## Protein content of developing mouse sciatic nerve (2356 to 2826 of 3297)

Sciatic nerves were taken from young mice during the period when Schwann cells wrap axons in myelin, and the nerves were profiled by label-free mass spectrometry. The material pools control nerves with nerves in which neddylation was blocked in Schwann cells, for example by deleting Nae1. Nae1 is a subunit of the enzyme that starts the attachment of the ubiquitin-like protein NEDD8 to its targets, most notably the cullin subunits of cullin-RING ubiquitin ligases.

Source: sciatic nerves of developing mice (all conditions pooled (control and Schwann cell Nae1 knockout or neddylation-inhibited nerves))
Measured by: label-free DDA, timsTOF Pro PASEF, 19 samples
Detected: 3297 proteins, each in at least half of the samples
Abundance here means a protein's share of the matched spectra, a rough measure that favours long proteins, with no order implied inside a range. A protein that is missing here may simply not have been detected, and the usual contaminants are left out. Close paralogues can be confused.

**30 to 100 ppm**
gene_name,description
Aarsd1,Alanyl-tRNA editing protein Aarsd1
Abcf3,ATP-binding cassette sub-family F member 3
Acox3,Peroxisomal acyl-coenzyme A oxidase 3
Acsl6,Long-chain-fatty-acid--CoA ligase 6
Adipoq,Adiponectin
Agpat3,1-acyl-sn-glycerol-3-phosphate acyltransferase gamma
Aida,"Axin interactor, dorsalization-associated protein"
Ak2,"Adenylate kinase 2, mitochondrial"
Akt3,RAC-gamma serine/threonine-protein kinase
Ankrd17,Ankyrin repeat domain-containing protein 17
Ano10,Anoctamin-10
Ap1s1,AP-1 complex subunit sigma-1A
Apip,Methylthioribulose-1-phosphate dehydratase
Apoc3,Apolipoprotein C-III
Apool,MICOS complex subunit Mic27
Arhgap19,Rho GTPase-activating protein 19
Armh3,Armadillo-like helical domain-containing protein 3
Arpc5,Actin-related protein 2/3 complex subunit 5
Asap1,"Arf-GAP with SH3 domain, ANK repeat and PH domain-containing protein 1"
Asns,Asparagine synthetase [glutamine-hydrolyzing]
Atxn2l,Ataxin-2-like protein
Bcs1l,Mitochondrial chaperone BCS1
Bet1,BET1 homolog
Bet1l,BET1-like protein
Brcc3,Lys-63-specific deubiquitinase BRCC36
Bri3bp,BRI3-binding protein
Camk1d,Calcium/calmodulin-dependent protein kinase type 1D
Cbr2,Carbonyl reductase [NADPH] 2
Ccdc102a,Coiled-coil domain-containing protein 102A
Ccdc6,Coiled-coil domain-containing protein 6
Cd36,Platelet glycoprotein 4
Cd59a,CD59A glycoprotein
Cdc123,Translation initiation factor eIF2 assembly protein
Cfap410,Cilia- and flagella-associated protein 410
Chchd3,MICOS complex subunit Mic19
Chmp6,Charged multivesicular body protein 6
Cisd2,CDGSH iron-sulfur domain-containing protein 2
Clcn6,H(+)/Cl(-) exchange transporter 6
Clpp,"ATP-dependent Clp protease proteolytic subunit, mitochondrial"
Clta,Clathrin light chain A
Cnot7,CCR4-NOT transcription complex subunit 7
Cog3,Conserved oligomeric Golgi complex subunit 3
Copz2,Coatomer subunit zeta-2
Cpsf6,Cleavage and polyadenylation specificity factor subunit 6
Cryl1,Lambda-crystallin homolog
Cstf2,Cleavage stimulation factor subunit 2
Ctnnbl1,Beta-catenin-like protein 1
Ctsh,Pro-cathepsin H
Cul4a,Cullin-4A
Dab2,Disabled homolog 2
Dad1,Dolichyl-diphosphooligosaccharide--protein glycosyltransferase subunit DAD1
Dazap1,DAZ-associated protein 1
Ddhd1,Phospholipase DDHD1
Ddhd2,Triacylglycerol hydrolase DDHD2
Ddi2,Protein DDI1 homolog 2
Dhfr,Dihydrofolate reductase
Dnmt3a,DNA (cytosine-5)-methyltransferase 3A
Dpt,Dermatopontin
Dus3l,tRNA-dihydrouridine(47) synthase [NAD(P)(+)]-like
Dynlrb1,Dynein light chain roadblock-type 1
Dynlt1,Dynein light chain Tctex-type 1
Eef1akmt2,EEF1A lysine methyltransferase 2
Efhd2,EF-hand domain-containing protein D2
Emc8,ER membrane protein complex subunit 8
Eml4,Echinoderm microtubule-associated protein-like 4
Enpp2,Autotaxin
Entpd1,Ectonucleoside triphosphate diphosphohydrolase 1
Ephx2,Bifunctional epoxide hydrolase 2
Erbb2,Receptor tyrosine-protein kinase erbB-2
F12,Coagulation factor XII
Fabp4,"Fatty acid-binding protein, adipocyte"
Fadd,FAS-associated death domain protein
Faf1,FAS-associated factor 1
Fahd2a,"Oxaloacetate tautomerase Fahd2a, mitochondrial"
Fer,Tyrosine-protein kinase Fer
Fkbp1a,Peptidyl-prolyl cis-trans isomerase FKBP1A
Fxr1,RNA-binding protein FXR1
Gale,UDP-glucose 4-epimerase
Galk2,N-acetylgalactosamine kinase
Gatd3,"Glutamine amidotransferase-like class 1 domain-containing protein 3, mitochondrial"
Gbp2,Guanylate-binding protein 2
Glmn,Glomulin
Gmpr,GMP reductase 1
Golga5,Golgin subfamily A member 5
Gosr2,Golgi SNAP receptor complex member 2
H1-0,Histone H1.0
Hacl1,2-hydroxyacyl-CoA lyase 1
Hagh,"Hydroxyacylglutathione hydrolase, mitochondrial"
Hcn1,Potassium/sodium hyperpolarization-activated cyclic nucleotide-gated channel 1
Hddc2,5'-deoxynucleotidase HDDC2
Hmbs,Porphobilinogen deaminase
Hmgcr,3-hydroxy-3-methylglutaryl-coenzyme A reductase
Hp,Haptoglobin
Hp1bp3,Heterochromatin protein 1-binding protein 3
Igsf3,Immunoglobulin superfamily member 3
Ipo4,Importin-4
Irf3,Interferon regulatory factor 3
Kcmf1,E3 ubiquitin-protein ligase KCMF1
Kdelr2,ER lumen protein-retaining receptor 2
Kif3a,Kinesin-like protein KIF3A
Klc2,Kinesin light chain 2
Kras,GTPase KRas
Lasp1,LIM and SH3 domain protein 1
Llgl1,Lethal(2) giant larvae protein homolog 1
Lpar1,Lysophosphatidic acid receptor 1
Lsp1,Lymphocyte-specific protein 1
Lzic,Protein LZIC
Macf1,"Microtubule-actin cross-linking factor 1, isoforms 1/2/3/4"
Mblac2,Acyl-coenzyme A thioesterase MBLAC2
Mccc2,"Methylcrotonoyl-CoA carboxylase beta chain, mitochondrial"
Mcm6,DNA replication licensing factor MCM6
Mcu,"Calcium uniporter protein, mitochondrial"
Meak7,MTOR-associated protein MEAK7
Mest,Mesoderm-specific transcript protein
Mfap4,Microfibril-associated glycoprotein 4
Mif,Macrophage migration inhibitory factor
Mlip,Muscular LMNA-interacting protein
Mpc2,Mitochondrial pyruvate carrier 2
Mpv17,Mitochondrial inner membrane protein Mpv17
Mras,Ras-related protein M-Ras
Mtco1,Cytochrome c oxidase subunit 1
Mtmr6,"Phosphatidylinositol-3,5-bisphosphate 3-phosphatase MTMR6"
Mtmr9,Myotubularin-related protein 9
Mtx1,Metaxin-1
Myof,Myoferlin
Ndufs7,"NADH dehydrogenase [ubiquinone] iron-sulfur protein 7, mitochondrial"
Nit1,Deaminated glutathione amidase
Nr2f2,COUP transcription factor 2
Nudt2,Bis(5'-nucleosyl)-tetraphosphatase [asymmetrical]
Nup98,Nuclear pore complex protein Nup98-Nup96
Ociad1,OCIA domain-containing protein 1
Osbpl11,Oxysterol-binding protein-related protein 11
Osbpl3,Oxysterol-binding protein-related protein 3
Pank3,Pantothenate kinase 3
Pbdc1,Protein PBDC1
Pcbp4,Poly(rC)-binding protein 4
Pi4ka,Phosphatidylinositol 4-kinase alpha
Pigs,GPI-anchor transamidase component PIGS
Pin1,Peptidyl-prolyl cis-trans isomerase NIMA-interacting 1
Plaat3,Phospholipase A and acyltransferase 3
Plcg1,"1-phosphatidylinositol 4,5-bisphosphate phosphodiesterase gamma-1"
Pllp,Plasmolipin
Pnpt1,"Polyribonucleotide nucleotidyltransferase 1, mitochondrial"
Ppp1r9b,Neurabin-2
Ppp6r1,Serine/threonine-protein phosphatase 6 regulatory subunit 1
Prkcb,Protein kinase C beta type
Prpf40a,Pre-mRNA-processing factor 40 homolog A
Pspc1,Paraspeckle component 1
Ptpn14,Tyrosine-protein phosphatase non-receptor type 14
Q9CYI0,Protein Njmu-R1
Rab12,Ras-related protein Rab-12
Rab3d,Ras-related protein Rab-3D
Rab3il1,Guanine nucleotide exchange factor for Rab-3A
Rad21,Double-strand-break repair protein rad21 homolog
Ralgapb,Ral GTPase-activating protein subunit beta
Ranbp1,Ran-specific GTPase-activating protein
Rassf2,Ras association domain-containing protein 2
Rbm3,RNA-binding protein 3
Rdh11,Retinol dehydrogenase 11
Rhot2,Mitochondrial Rho GTPase 2
Rnps1,RNA-binding protein with serine-rich domain 1
Rpl10,Large ribosomal subunit protein uL16
Rpl11,Large ribosomal subunit protein uL5
Rpl13a,Large ribosomal subunit protein uL13
Rpl15,Large ribosomal subunit protein eL15
Rpl19,Large ribosomal subunit protein eL19
Rpl26,Large ribosomal subunit protein uL24
Rpl27a,Large ribosomal subunit protein uL15
Rpl31,Large ribosomal subunit protein eL31
Rpl35a,Large ribosomal subunit protein eL33
Rpl36,Large ribosomal subunit protein eL36
Rps26,Small ribosomal subunit protein eS26
Rps27,Small ribosomal subunit protein eS27
Rps6,Small ribosomal subunit protein eS6
Sardh,"Sarcosine dehydrogenase, mitochondrial"
Scara5,Scavenger receptor class A member 5
Scfd2,Sec1 family domain-containing protein 2
Scg2,Secretogranin-2
Scyl2,SCY1-like protein 2
Sdf4,45 kDa calcium-binding protein
Sec11a,Signal peptidase complex catalytic subunit SEC11A
Sec11c,Signal peptidase complex catalytic subunit SEC11C
Sec61a1,Protein transport protein Sec61 subunit alpha isoform 1
Sec63,Translocation protein SEC63 homolog
Septin10,Septin-10
Serpina3k,Serine protease inhibitor A3K
Sh3gl2,Endophilin-A1
Shc4,SHC-transforming protein 4
Shtn1,Shootin-1
Slain2,SLAIN motif-containing protein 2
Slc25a20,Mitochondrial carnitine/acylcarnitine carrier protein
Slc25a22,Mitochondrial glutamate carrier 1
Slc7a5,Large neutral amino acids transporter small subunit 1
Smap,Small acidic protein
Smarcd1,SWI/SNF-related matrix-associated actin-dependent regulator of chromatin subfamily D member 1
Snrpa,U1 small nuclear ribonucleoprotein A
Snrpe,Small nuclear ribonucleoprotein E
Snx17,Sorting nexin-17
Sox10,Transcription factor SOX-10
Spast,Spastin
Spcs3,Signal peptidase complex subunit 3
Spg21,Maspardin
Sqstm1,Sequestosome-1
Srrm2,Serine/arginine repetitive matrix protein 2
Srsf5,Serine/arginine-rich splicing factor 5
Ssrp1,FACT complex subunit SSRP1
Stard5,StAR-related lipid transfer protein 5
Strn4,Striatin-4
Stx2,Syntaxin-2
Stx4,Syntaxin-4
Stx5,Syntaxin-5
Stx6,Syntaxin-6
Sumo2,Small ubiquitin-related modifier 2
Syn1,Synapsin-1
Syne1,Nesprin-1
Tdrkh,Tudor and KH domain-containing protein
Tex2,Testis-expressed protein 2
Thbs1,Thrombospondin-1
Thbs3,Thrombospondin-3
Thumpd3,tRNA (guanine(6)-N(2))-methyltransferase THUMP3
Tm7sf2,Delta(14)-sterol reductase TM7SF2
Tmed4,Transmembrane emp24 domain-containing protein 4
Tmem30a,Cell cycle control protein 50A
Tmem87a,Transmembrane protein 87A
Tnc,Tenascin
Tnfaip8,Tumor necrosis factor alpha-induced protein 8
Tor1a,Torsin-1A
Tradd,Tumor necrosis factor receptor type 1-associated DEATH domain protein
Tubb1,Tubulin beta-1 chain
Twf2,Twinfilin-2
Ube2i,SUMO-conjugating enzyme UBC9
Ubl7,Ubiquitin-like protein 7
Ubr1,E3 ubiquitin-protein ligase UBR1
Ubr3,E3 ubiquitin-protein ligase UBR3
Uqcrq,Cytochrome b-c1 complex subunit 8
Usp8,Ubiquitin carboxyl-terminal hydrolase 8
Vkorc1l1,Vitamin K epoxide reductase complex subunit 1-like protein 1
Vps33b,Vacuolar protein sorting-associated protein 33B
Vps35l,VPS35 endosomal protein-sorting factor-like
Vps41,Vacuolar protein sorting-associated protein 41 homolog
Washc4,WASH complex subunit 4
Wdr54,WD repeat-containing protein 54
Wdr7,WD repeat-containing protein 7
Wdr82,WD repeat-containing protein 82
Xpo5,Exportin-5
Xrn2,5'-3' exoribonuclease 2

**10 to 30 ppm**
symbol,protein_name
A2m,Alpha-2-macroglobulin-P
Abca3,Phospholipid-transporting ATPase ABCA3
Acp6,Lysophosphatidic acid phosphatase type 6
Acy3,N-acyl-aromatic-L-amino acid amidohydrolase (carboxylate-forming)
Adam23,Disintegrin and metalloproteinase domain-containing protein 23
Adss1,Adenylosuccinate synthetase isozyme 1
Afg3l2,Mitochondrial inner membrane m-AAA protease component AFG3L2
Agap3,"Arf-GAP with GTPase, ANK repeat and PH domain-containing protein 3"
Agpat4,1-acyl-sn-glycerol-3-phosphate acyltransferase delta
Akt2,RAC-beta serine/threonine-protein kinase
Ampd3,AMP deaminase 3
Anapc4,Anaphase-promoting complex subunit 4
Ank1,Ankyrin-1
Arl8b,ADP-ribosylation factor-like protein 8B
Arsa,Arylsulfatase A
Arsb,Arylsulfatase B
Asap2,"Arf-GAP with SH3 domain, ANK repeat and PH domain-containing protein 2"
Atp1b2,Sodium/potassium-transporting ATPase subunit beta-2
Atp5me,"ATP synthase F(0) complex subunit e, mitochondrial"
Auh,"Methylglutaconyl-CoA hydratase, mitochondrial"
B3glct,"Beta-1,3-glucosyltransferase"
Banf1,Barrier-to-autointegration factor
C2,Complement C2
C5,Complement C5
Capn6,Calpain-6
Cdc42bpa,Serine/threonine-protein kinase MRCK alpha
Cetn2,Centrin-2
Cfap20,Cilia- and flagella-associated protein 20
Clec3b,Tetranectin
Clip1,CAP-Gly domain-containing linker protein 1
Cog1,Conserved oligomeric Golgi complex subunit 1
Cog2,Conserved oligomeric Golgi complex subunit 2
Cog6,Conserved oligomeric Golgi complex subunit 6
Cog8,Conserved oligomeric Golgi complex subunit 8
Col2a1,Collagen alpha-1(II) chain
Commd9,COMM domain-containing protein 9
Ctbp2,C-terminal-binding protein 2
Cuedc2,CUE domain-containing protein 2
Cybc1,Cytochrome b-245 chaperone 1
Cyp7b1,Cytochrome P450 7B1
Dab2ip,Disabled homolog 2-interacting protein
Ddx46,Probable ATP-dependent RNA helicase DDX46
Dek,Protein DEK
Dennd10,DENN domain-containing protein 10
Dffa,DNA fragmentation factor subunit alpha
Dhx30,ATP-dependent RNA helicase DHX30
Dis3l2,DIS3-like exonuclease 2
Dkk3,Dickkopf-related protein 3
Eif2b4,Translation initiation factor eIF2B subunit delta
Eif2b5,Translation initiation factor eIF2B subunit epsilon
Eif5b,Eukaryotic translation initiation factor 5B
Enpp4,Bis(5'-adenosyl)-triphosphatase enpp4
Epha2,Ephrin type-A receptor 2
Ergic1,Endoplasmic reticulum-Golgi intermediate compartment protein 1
Exoc5,Exocyst complex component 5
F11r,Junctional adhesion molecule A
Fam114a2,Protein FAM114A2
Fam162a,Protein FAM162A
Farp2,"FERM, ARHGEF and pleckstrin domain-containing protein 2"
Fdxr,"NADPH:adrenodoxin oxidoreductase, mitochondrial"
Fen1,Flap endonuclease 1
Fez1,Fasciculation and elongation protein zeta-1
Fkbp11,Peptidyl-prolyl cis-trans isomerase FKBP11
Flad1,FAD synthase
Fth1,Ferritin heavy chain
Gak,Cyclin-G-associated kinase
Gatd1,Glutamine amidotransferase-like class 1 domain-containing protein 1
Ggps1,Geranylgeranyl pyrophosphate synthase
Gldn,Gliomedin
Glyr1,Cytokine-like nuclear factor N-PAC
Gns,N-acetylglucosamine-6-sulfatase
Golt1b,Vesicle transport protein GOT1B
Gorasp1,Golgi reassembly-stacking protein 1
Gpm6b,Neuronal membrane glycoprotein M6-b
Grb10,Growth factor receptor-bound protein 10
Gripap1,GRIP1-associated protein 1
Grsf1,G-rich sequence factor 1
Gtpbp1,GTP-binding protein 1
Guk1,Guanylate kinase
H1-4,Histone H1.4
Hdac6,Protein deacetylase HDAC6
Hdgfl3,Hepatoma-derived growth factor-related protein 3
Heatr3,HEAT repeat-containing protein 3
Herc4,Probable E3 ubiquitin-protein ligase HERC4
Hid1,Protein HID1
Hspe1,"10 kDa heat shock protein, mitochondrial"
Igbp1,Immunoglobulin-binding protein 1
Igsf8,Immunoglobulin superfamily member 8
Inpp4a,Inositol polyphosphate-4-phosphatase type I A
Insc,Protein inscuteable homolog
Itga5,Integrin alpha-5
Jagn1,Protein jagunal homolog 1
Kcnj10,ATP-sensitive inward rectifier potassium channel 10
Kif1b,Kinesin-like protein KIF1B
Klkb1,Plasma kallikrein
Lamtor5,Ragulator complex protein LAMTOR5
Lgalsl,Galectin-related protein
Lgi1,Leucine-rich glioma-inactivated protein 1
Limd1,LIM domain-containing protein 1
Lox,Protein-lysine 6-oxidase
Lpcat2,Lysophosphatidylcholine acyltransferase 2
Lrch3,DISP complex protein LRCH3
Lsm2,U6 snRNA-associated Sm-like protein LSm2
Lsm4,U6 snRNA-associated Sm-like protein LSm4
Luc7l3,Luc7-like protein 3
Maged1,Melanoma-associated antigen D1
Map7d2,MAP7 domain-containing protein 2
Mat2b,Methionine adenosyltransferase 2 subunit beta
Mbd3,Methyl-CpG-binding domain protein 3
Mcat,"Malonyl-CoA-acyl carrier protein transacylase, mitochondrial"
Metap1,Methionine aminopeptidase 1
Mgst1,Microsomal glutathione S-transferase 1
Mia3,Transport and Golgi organization protein 1 homolog
Mif4gd,MIF4G domain-containing protein
Minpp1,Multiple inositol polyphosphate phosphatase 1
Mmut,"Methylmalonyl-CoA mutase, mitochondrial"
Mtatp8,ATP synthase F(0) complex subunit 8
Mthfr,Methylenetetrahydrofolate reductase (NADPH)
Myadm,Myeloid-associated differentiation marker
Myo1d,Unconventional myosin-Id
Nagk,N-acetyl-D-glucosamine kinase
Naprt,Nicotinate phosphoribosyltransferase
Ncam2,Neural cell adhesion molecule 2
Ncs1,Neuronal calcium sensor 1
Ndufa11,NADH dehydrogenase [ubiquinone] 1 alpha subcomplex subunit 11
Ndufa6,NADH dehydrogenase [ubiquinone] 1 alpha subcomplex subunit 6
Nek9,Serine/threonine-protein kinase Nek9
Nfu1,"NFU1 iron-sulfur cluster scaffold homolog, mitochondrial"
Nfyb,Nuclear transcription factor Y subunit beta
Nme3,Nucleoside diphosphate kinase 3
Nrcam,Neuronal cell adhesion molecule
Nt5e,5'-nucleotidase
Ntm,Neurotrimin
Ntmt1,N-terminal Xaa-Pro-Lys N-methyltransferase 1
Nudt12,NAD-capped RNA hydrolase NUDT12
Nup35,Nucleoporin NUP35
Otud7b,OTU domain-containing protein 7B
P01843,Ig lambda-1 chain C region
Pabpn1,Polyadenylate-binding protein 2
Pank4,4'-phosphopantetheine phosphatase
Papss2,Bifunctional 3'-phosphoadenosine 5'-phosphosulfate synthase 2
Peds1,Plasmanylethanolamine desaturase 1
Pfdn5,Prefoldin subunit 5
Pgghg,Protein-glucosylgalactosylhydroxylysine glucosidase
Phkg2,"Phosphorylase b kinase gamma catalytic chain, liver/testis isoform"
Pik3c3,Phosphatidylinositol 3-kinase catalytic subunit type 3
Pla2g7,Platelet-activating factor acetylhydrolase
Plpp3,Phospholipid phosphatase 3
Pmvk,Phosphomevalonate kinase
Polr2a,DNA-directed RNA polymerase II subunit RPB1
Ppfia3,Liprin-alpha-3
Ppm1e,Protein phosphatase 1E
Ppp2r5a,Serine/threonine-protein phosphatase 2A 56 kDa regulatory subunit alpha isoform
Ppp2r5e,Serine/threonine-protein phosphatase 2A 56 kDa regulatory subunit epsilon isoform
Ppp3cb,Serine/threonine-protein phosphatase 2B catalytic subunit beta isoform
Prp4k,Serine/threonine-protein kinase PRP4 homolog
Prpf6,Pre-mRNA-processing factor 6
Psmd9,26S proteasome non-ATPase regulatory subunit 9
Psme3,Proteasome activator complex subunit 3
Ptpn12,Tyrosine-protein phosphatase non-receptor type 12
Pycr1,"Pyrroline-5-carboxylate reductase 1, mitochondrial"
Rab23,Ras-related protein Rab-23
Rad50,DNA repair protein RAD50
Raly,RNA-binding protein Raly
Relch,RAB11-binding protein RELCH
Reln,Reelin
Ric8a,Chaperone Ric-8A
Rilpl1,RILP-like protein 1
Rpl18,Large ribosomal subunit protein eL18
Rpl22l1,Ribosomal protein eL22-like 1
Rpl32,Large ribosomal subunit protein eL32
Rrm2b,Ribonucleoside-diphosphate reductase subunit M2 B
S100a6,Protein S100-A6
Sarnp,SAP domain-containing ribonucleoprotein
Scrn3,Secernin-3
Sdcbp,Syntenin-1
Sec14l2,SEC14-like protein 2
Sh3bgrl3,SH3 domain-binding glutamic acid-rich-like protein 3
Sirpa,Tyrosine-protein phosphatase non-receptor type substrate 1
Slc12a9,Solute carrier family 12 member 9
Slk,STE20-like serine/threonine-protein kinase
Slmap,Sarcolemmal membrane-associated protein
Smchd1,Structural maintenance of chromosomes flexible hinge domain-containing protein 1
Sncb,Beta-synuclein
Snf8,Vacuolar-sorting protein SNF8
Snrnp40,U5 small nuclear ribonucleoprotein 40 kDa protein
Snu13,NHP2-like protein 1
Srsf2,Serine/arginine-rich splicing factor 2
Stard13,StAR-related lipid transfer protein 13
Stub1,E3 ubiquitin-protein ligase CHIP
Stx16,Syntaxin-16
Stxbp2,Syntaxin-binding protein 2
Sypl1,Synaptophysin-like protein 1
Tagln3,Transgelin-3
Tax1bp3,Tax1-binding protein 3
Tbc1d10a,TBC1 domain family member 10A
Tbc1d22a,TBC1 domain family member 22A
Thbd,Thrombomodulin
Them4,Acyl-coenzyme A thioesterase THEM4
Thrap3,Thyroid hormone receptor-associated protein 3
Tial1,Nucleolysin TIAR
Timm23,Mitochondrial import inner membrane translocase subunit Tim23
Tmem205,Transmembrane protein 205
Tmx2,Thioredoxin-related transmembrane protein 2
Tpm2,Tropomyosin beta chain
Tpp1,Tripeptidyl-peptidase 1
Tpsb2,Tryptase beta-2
Trnt1,"CCA tRNA nucleotidyltransferase 1, mitochondrial"
Tspan31,Tetraspanin-31
Tst,Thiosulfate sulfurtransferase
Txndc17,Thioredoxin domain-containing protein 17
U2surp,U2 snRNP-associated SURP motif-containing protein
Ube2h,Ubiquitin-conjugating enzyme E2 H
Ube4a,Ubiquitin conjugation factor E4 A
Ubfd1,Ubiquitin domain-containing protein UBFD1
Vamp8,Vesicle-associated membrane protein 8
Vps52,Vacuolar protein sorting-associated protein 52 homolog
Vps53,Vacuolar protein sorting-associated protein 53 homolog
Washc1,WASH complex subunit 1
Wdr37,WD repeat-containing protein 37
Wdr41,WD repeat-containing protein 41
Wdr44,WD repeat-containing protein 44
Xrcc6,X-ray repair cross-complementing protein 6
Zfr,Zinc finger RNA-binding protein
Zpr1,Zinc finger protein ZPR1